## NCU00614 (ER membrane protein complex subunit 1), Neurospora crassa [Q7SI37]

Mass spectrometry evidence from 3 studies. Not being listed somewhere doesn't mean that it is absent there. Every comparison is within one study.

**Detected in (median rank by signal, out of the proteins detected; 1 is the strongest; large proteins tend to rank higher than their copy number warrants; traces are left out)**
conidia	#450 of 3600 (1 study)
mycelium	#510 of 3600 (1 study)
cultured cells	#970 of 3200 (2 studies, 850 to 1100)